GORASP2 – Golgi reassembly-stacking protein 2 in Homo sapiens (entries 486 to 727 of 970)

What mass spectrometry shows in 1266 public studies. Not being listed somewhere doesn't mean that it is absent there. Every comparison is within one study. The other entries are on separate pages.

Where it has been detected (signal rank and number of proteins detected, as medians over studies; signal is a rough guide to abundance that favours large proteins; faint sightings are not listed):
- iPSC-derived midbrain progenitor cells [no. 2100 of 6700 (1 study)]
- PSN1 cells [no. 2400 of 8900 (1 study)]
- synovial membrane [no. 2200 of 7000 (1 study)]
- CD34+ hematopoietic stem/progenitor cells [no. 2200 of 7000 (1 study)]
- proximal colon [no. 1000 of 1600 (1 study)]
- MOLT-4 cells [no. 1900 of 5600 (2 studies, 1900 to 2000)]
- neural stem cell spheroids [no. 1300 of 2600 (1 study)]
- choroid plexus organoids [no. 2100 of 6300 (1 study)]
- A673 cells [no. 2000 of 5900 (2 studies)]
- colorectal cancer organoids [no. 2100 of 6200 (3 studies, 1800 to 2400)]
- enteroids [no. 2100 of 6300 (1 study)]
- Caki-1 cells [no. 1400 of 2800 (2 studies, 1300 to 1500)]
- stratum corneum [no. 1600 of 3500 (1 study)]
- Huh7 xenograft tumor (Homo sapiens with Mus musculus) [no. 1800 of 4400 (1 study)]
- P12-ICHIKAWA cells [no. 1500 of 3300 (1 study)]
- SW1710 cells [no. 1300 of 2500 (1 study)]
- trophectoderm-like cells [no. 2500 of 8600 (1 study)]
- blood platelets [no. 1300 of 2600 (2 studies, 1300 to 1400)]
- GAMG cells [no. 2200 of 7000 (2 studies, 1900 to 2500)]
- A549-hACE2 cells (Homo sapiens with Severe acute respiratory syndrome coronavirus 2) [no. 2200 of 6700 (1 study)]
- OCI-AML3 cells [no. 1900 of 5100 (2 studies, 1700 to 2100)]
- skin tumor [no. 2100 of 6500 (1 study)]
- podocytes [no. 1300 of 2400 (1 study)]
- HT-1080 cells [no. 1900 of 5000 (5 studies, 1600 to 2700)]
- OV231 cells [no. 2300 of 7200 (1 study)]
- CuFi-5 cells [no. 1600 of 3700 (1 study)]
- C-28/I2 cells [no. 1700 of 3800 (1 study)]
- stem cell-derived cardiomyocyte aggregates [no. 1700 of 4000 (1 study)]
- foreskin fibroblasts [no. 1500 of 3000 (3 studies, 710 to 1800)]
- epidermis [no. 1200 of 1900 (1 study)]
- THP-1 cells (Homo sapiens with Semliki Forest virus) [no. 1900 of 4900 (1 study)]
- CFPAC-1 cells [no. 1300 of 2200 (2 studies, 1100 to 1400)]
- pleura [no. 2000 of 5500 (1 study)]
- DAOY cells [no. 2100 of 5900 (2 studies, 1900 to 2200)]
- MKL-1 cells (Homo sapiens with Merkel cell polyomavirus) [no. 1700 of 3900 (1 study)]
- mammary epithelial and breast cancer cell lines [no. 1800 of 4300 (1 study)]
- DKFZ-BT40 cells [no. 2000 of 5600 (1 study)]
- 22Rv1 cells [no. 2000 of 5200 (5 studies, 1300 to 2900)]
- left atrial appendage [no. 1300 of 2200 (1 study)]
- urothelial cells (Homo sapiens with BK polyomavirus) [no. 2400 of 7500 (1 study)]
- induced neurons [no. 2100 of 5900 (5 studies, 1300 to 3800)]
- lymph node [no. 1200 of 2000 (1 study)]
- lymphoblastoid cells [no. 1600 of 3600 (2 studies, 1400 to 1900)]
- dentate gyrus [no. 1900 of 4900 (1 study)]
- low-grade serous ovarian carcinoma cell lines [no. 2000 of 5500 (1 study)]
- MO3.13 cells [no. 1500 of 3200 (1 study)]
- B cells [no. 1900 of 4900 (2 studies, 720 to 3100)]
- THP-1 cells (Homo sapiens with Mycobacterium marinum) [no. 1500 of 3100 (1 study)]
- OV81.2 cells [no. 2300 of 7200 (1 study)]
- white matter [no. 2300 of 6900 (1 study)]
- GSC456 glioblastoma stem cells [no. 2300 of 7000 (1 study)]
- kidney tubulointerstitium [no. 2300 of 6800 (1 study)]
- cultured breast cell line [no. 2300 of 6900 (1 study)]
- urothelial cells [no. 2400 of 7500 (1 study)]
- endometrium [no. 1800 of 4000 (1 study)]
- low-grade serous ovarian cancer cells [no. 1600 of 3400 (1 study)]
- high-grade glioma [no. 1900 of 4600 (1 study)]
- KBM-7 cells [no. 2400 of 7500 (1 study)]
- QBI-293 cells [no. 2300 of 7000 (1 study)]
- cardiac microtissues [no. 1500 of 2800 (1 study)]
- cortical neurons [no. 1300 of 2200 (1 study)]
- Kasumi-1 cells [no. 2000 of 5000 (2 studies, 1600 to 2400)]
- N/TERT-1 keratinocytes [no. 2300 of 6900 (1 study)]
- A549-hACE2 cells [no. 2300 of 6700 (1 study)]
- kidney cortex [no. 1900 of 4600 (2 studies, 1700 to 2200)]
- chronic lymphocytic leukemia cells [no. 1800 of 3800 (3 studies, 1500 to 2300)]
- fibroblasts (Homo sapiens with Human betaherpesvirus 5) [no. 2300 of 6900 (1 study)]
- right atrial appendage [no. 1800 of 3900 (1 study)]
- A549 cells (Homo sapiens with Severe acute respiratory syndrome coronavirus 2) [no. 1800 of 4100 (4 studies, 1600 to 2600)]
- KM12L4a cells [no. 2100 of 5600 (1 study)]
- cultured cancer cells [no. 2600 of 8300 (1 study)]
- peripheral blood mononuclear cells [no. 2200 of 5900 (5 studies, 810 to 2700)]
- SK-N-SH cells (Homo sapiens with Japanese encephalitis virus) [no. 1600 of 3200 (1 study)]
- ovarian clear cell carcinoma cells [no. 2200 of 6100 (1 study)]
- pancreatic cancer cells [no. 2300 of 6300 (3 studies, 1000 to 2600)]
- hepatocytes [no. 1800 of 4100 (7 studies, 1500 to 2100)]
- SeAx cells [no. 1700 of 3500 (1 study)]
- SK-N-BE(2)-C cells [no. 2000 of 4700 (1 study)]
- HPDE cells [no. 1400 of 2500 (1 study)]
- prefrontal cortex [no. 2700 of 8500 (1 study)]
- SK-N-SH cells [no. 1700 of 3300 (1 study)]
- induced regulatory T cells [no. 1700 of 3500 (1 study)]
- diffuse intrinsic pontine glioma cells [no. 1700 of 3300 (1 study)]
- NCI-H1568 cells [no. 2400 of 7200 (1 study)]
- BT40 cells [no. 2000 of 4600 (1 study)]
- KMS-34 cells [no. 2000 of 4700 (1 study)]
- RPTEC/TERT1 cells [no. 1700 of 3300 (2 studies, 1600 to 1700)]
- SCC61 cells [no. 1700 of 3300 (1 study)]
- HEK293T cells (Homo sapiens with Severe acute respiratory syndrome coronavirus 2) [no. 2100 of 5200 (1 study)]
- 2102Ep cells [no. 1700 of 3200 (1 study)]
- HCCLM3 cells [no. 2300 of 5800 (1 study)]
- SW1463 cells [no. 2800 of 8600 (1 study)]
- medulloblastoma [no. 2600 of 7700 (2 studies, 1500 to 3700)]
- decidua [no. 1300 of 1900 (1 study)]
- umbilical cord blood [no. 1400 of 2200 (1 study)]
- 2-cell embryo [no. 2300 of 6100 (1 study)]
- skeletal muscle [no. 1800 of 3400 (2 studies, 1300 to 2200)]
- H1975 cells [no. 1700 of 3000 (1 study)]
- teratoma [no. 1800 of 3400 (1 study)]
- anus [no. 1500 of 2600 (1 study)]
- SK-N-SH cells (Homo sapiens with West Nile virus) [no. 1700 of 3200 (1 study)]
- monocytes (Homo sapiens with Zika virus) [no. 1600 of 2800 (1 study)]
- left ventricle myocardium [no. 1600 of 2700 (1 study)]
- AML cells [no. 2300 of 5800 (4 studies, 1400 to 3500)]
- NCI-H838 cells [no. 1700 of 3100 (1 study)]
- CHLA-266 cells [no. 1600 of 2700 (1 study)]
- BxPC-3 cells [no. 1500 of 2400 (1 study)]
- left atrium [no. 2200 of 5300 (1 study)]
- kidney [no. 1700 of 3200 (5 studies, 1000 to 2600)]
- primary hepatocytes [no. 2200 of 5400 (2 studies, 2000 to 2500)]
- MKN cells [no. 1400 of 2200 (1 study)]
- stem cell-derived cerebral organoids [no. 2300 of 5600 (1 study)]
- epidermal keratinocytes [no. 1800 of 3400 (2 studies, 1700 to 1800)]
- urothelial tumoroids [no. 1900 of 3800 (1 study)]
- A549 cells (Homo sapiens with Influenza B virus) [no. 2200 of 5300 (1 study)]
- alveolar type 2 epithelial cells [no. 1600 of 2600 (1 study)]
- LN-229 cells [no. 1600 of 2900 (1 study)]
- IGROV1 cells [no. 2200 of 5200 (1 study)]
- WaGa cells (Homo sapiens with Merkel cell polyomavirus) [no. 2000 of 4200 (1 study)]
- NLF cells [no. 1800 of 3600 (1 study)]
- EA.hy926 cells [no. 2700 of 7900 (2 studies, 1600 to 3800)]
- HD-MB03 cells [no. 2000 of 4300 (2 studies, 1600 to 2400)]
- carotid atherosclerotic plaque [no. 2000 of 4400 (1 study)]
- cancer-associated fibroblasts [no. 2500 of 6700 (2 studies, 1700 to 3300)]
- placenta barrier model [no. 2600 of 7000 (1 study)]
- IMR-32 cells [no. 1700 of 3200 (1 study)]
- LUHMES cells [no. 2100 of 4700 (2 studies, 1800 to 2500)]
- iPSC-derived cardiomyocyte differentiation culture [no. 2000 of 4400 (1 study)]
- muscle-tendon tissue [no. 1700 of 3000 (1 study)]
- nasal mucosa [no. 2000 of 4000 (1 study)]
- DU145 cells [no. 2500 of 6200 (2 studies, 2000 to 2900)]
- activated CD4+ T cells [no. 1800 of 3400 (1 study)]
- LN-18 cells [no. 1500 of 2300 (1 study)]
- blastocyst [no. 2400 of 5800 (1 study)]
- femoral artery [no. 1900 of 3600 (1 study)]
- PeTa cells [no. 1900 of 3700 (1 study)]
- iPSC-derived podocytes [no. 1800 of 3400 (1 study)]
- monocyte-derived dendritic cells [no. 1400 of 2100 (1 study)]
- HSMM-C3 cells [no. 2000 of 4100 (1 study)]
- CD3+ T cells [no. 1800 of 3100 (1 study)]
- honeycomb cyst airway [no. 1900 of 3500 (1 study)]
- embryoid bodies [no. 2700 of 7200 (1 study)]
- temporal cortex [no. 2300 of 5300 (1 study)]
- neutrophils [no. 1800 of 3100 (4 studies, 1100 to 2200)]
- tear fluid [no. 1800 of 3200 (2 studies, 1600 to 2000)]
- regulatory T cells [no. 1800 of 3100 (1 study)]
- cerebellum [no. 1900 of 3500 (2 studies, 1400 to 2400)]
- OVSAHO cells [no. 2200 of 5000 (1 study)]
- liver sinusoidal endothelial cells [no. 2600 of 6800 (1 study)]
- hepatocyte spheroids [no. 1800 of 3200 (3 studies, 1500 to 2100)]
- BE(2)-C cells [no. 2800 of 7400 (1 study)]
- HepaRG cells [no. 1500 of 2300 (2 studies)]
- intestine [no. 1500 of 2200 (1 study)]
- melanoma [no. 2700 of 7300 (3 studies, 2600 to 3000)]
- meibomian gland carcinoma cells [no. 2000 of 3800 (1 study)]
- myocardium [no. 2500 of 6000 (1 study)]
- germinal vesicle oocytes [no. 2500 of 6000 (1 study)]
- Flp-In T-REx 293 cells [no. 2900 of 8300 (1 study)]
- TIG-3 cells [no. 2600 of 6700 (1 study)]
- skin [no. 1900 of 3400 (9 studies, middle half 1400 to 2100)]
- fibroblastic foci [no. 1700 of 2700 (1 study)]
- hepatocyte-like cells [no. 1900 of 3300 (1 study)]
- SCaBER cells [no. 2400 of 5400 (1 study)]
- macrophages [no. 2000 of 3900 (1 study)]
- tumor pericytes [no. 2400 of 5600 (1 study)]
- brain organoids (Homo sapiens with Oropouche virus) [no. 2400 of 5200 (1 study)]
- NBL-S cells [no. 2100 of 3900 (1 study)]
- low-density neutrophils [no. 1900 of 3200 (1 study)]
- OMM2.5 cells [no. 1900 of 3400 (1 study)]
- OE33 cells [no. 2200 of 4600 (2 studies, 1900 to 2600)]
- naive pluripotent stem cells [no. 2200 of 4300 (1 study)]
- HK-2 cells (Homo sapiens with Severe acute respiratory syndrome coronavirus 2) [no. 2200 of 4300 (1 study)]
- OECM-1 cells [no. 2700 of 6700 (1 study)]
- breast cell lines [no. 1600 of 2300 (1 study)]
- AGS cells [no. 2400 of 5300 (3 studies, 1500 to 2500)]
- ChiPS4 cells [no. 2100 of 3900 (1 study)]
- HFF cells infected with parasites (Toxoplasma gondii with Homo sapiens) [no. 2100 of 4000 (1 study)]
- brain [no. 2400 of 5100 (3 studies, 2100 to 3200)]
- VL-17A cells [no. 2600 of 6100 (1 study)]
- anterior lens capsule [no. 2500 of 5500 (1 study)]
- JSQ-3 cells [no. 1900 of 3300 (1 study)]
- right ventricle myocardium [no. 1700 of 2600 (1 study)]
- heart [no. 2200 of 4300 (2 studies, 2000 to 2400)]
- mesangial cells [no. 2800 of 6800 (1 study)]
- frontal cortex [no. 2200 of 4100 (3 studies, 1600 to 3100)]
- parietal cortex [no. 2100 of 3700 (1 study)]
- sperm [no. 2400 of 5000 (5 studies, 1400 to 2500)]
- conventional CD4+ T cells [no. 1900 of 3000 (1 study)]
- colon submucosa/wall [no. 1900 of 3000 (1 study)]
- sonicate fluid [no. 1800 of 2700 (1 study)]
- mitral valve [no. 1900 of 3000 (1 study)]
- bronchoalveolar lavage fluid [no. 2000 of 3300 (2 studies, 980 to 3000)]
- right atrium [no. 2500 of 5200 (2 studies, 2100 to 2900)]
- T2 cells [no. 2400 of 4700 (1 study)]
- cervical squamous cell carcinoma cells [no. 2800 of 6300 (1 study)]
- ES-2 cells [no. 2500 of 4800 (1 study)]
- BEAS-2B cells [no. 2500 of 5100 (2 studies, 1500 to 3600)]
- MD55A3 cells [no. 3100 of 7700 (1 study)]
- VCaP cells [no. 2800 of 6300 (2 studies, 2500 to 3100)]
- premotor cortex [no. 2200 of 3700 (1 study)]
- Ewing sarcoma xenograft tumors (Homo sapiens with Mus musculus) [no. 2700 of 5600 (1 study)]
- patient-derived tumoroids [no. 2900 of 6600 (1 study)]
- cardiac organoids [no. 2600 of 5200 (2 studies, 2600 to 2700)]
- QH cells [no. 2200 of 3500 (1 study)]
- SUM159PT cells [no. 2700 of 5600 (5 studies, 1400 to 4100)]
- substantia nigra [no. 2600 of 5000 (2 studies, 2400 to 2700)]
- renal proximal tubular epithelial cells (Homo sapiens with BK polyomavirus) [no. 3200 of 7500 (1 study)]
- renal proximal tubular epithelial cells [no. 3200 of 7500 (1 study)]
- A375 cells [no. 2800 of 5800 (9 studies, middle half 2600 to 3200)]
- SK-N-SH cells (Homo sapiens with Severe acute respiratory syndrome coronavirus 2) [no. 2500 of 4600 (1 study)]
- thymus [no. 2000 of 3100 (1 study)]
- iPSC-derived microglia [no. 3000 of 6500 (3 studies, 1300 to 4400)]
- placental villi [no. 2100 of 3200 (1 study)]
- D283 Med cells [no. 3700 of 9600 (1 study)]
- HLE-B3 cells [no. 2600 of 4600 (1 study)]
- motor cortex [no. 2100 of 3000 (1 study)]
- blood neutrophils [no. 2400 of 4100 (5 studies, 1200 to 3300)]
- bone marrow mesenchymal stem cells [no. 2900 of 5500 (2 studies, 1100 to 4700)]
- H9 embryonic stem cells [no. 2600 of 4600 (1 study)]
- hippocampal graft (Homo sapiens with Mus musculus) [no. 3400 of 7600 (1 study)]
- 1BR3-hTERT cells [no. 3400 of 7400 (1 study)]
- iPSC-derived neuronal cells [no. 3400 of 7600 (1 study)]
- OCI-Ly1 cells [no. 3500 of 7900 (1 study)]
- hepatic progenitor cells [no. 2300 of 3400 (1 study)]
- NIH:OVCAR-3 cells [no. 2800 of 4900 (1 study)]
- occipital cortex [no. 2500 of 3800 (1 study)]
- MEL202 R625G-DEG cells [no. 3600 of 7900 (1 study)]
- left ventricle [no. 2900 of 5000 (5 studies, 1900 to 4200)]
- thyroid gland [no. 2600 of 4100 (2 studies, 2600 to 2700)]
- medulloblastoma tumor [no. 3800 of 8300 (1 study)]
- limbal epithelial stem cells [no. 2700 of 4100 (1 study)]
- Burkitt lymphoma tumor [no. 3000 of 4900 (1 study)]
- luminal progenitor cells [no. 3300 of 5800 (1 study)]
- intermediate monocytes [no. 2800 of 4100 (1 study)]
- A375R cells [no. 3300 of 5600 (1 study)]
- cerebral cortex [no. 3300 of 5600 (3 studies, 2100 to 3400)]
- HaCaT cells (Homo sapiens with Human alphaherpesvirus 1) [no. 3300 of 5800 (1 study)]
- vertebra [no. 3300 of 5700 (1 study)]
- MDA-MB-231-LM2 cells [no. 3300 of 5600 (1 study)]
- pelvis bone marrow [no. 3300 of 5500 (1 study)]
- hippocampus [no. 3100 of 4700 (2 studies, 2600 to 3600)]
- CA1 region of hippocampus [no. 3300 of 5300 (1 study)]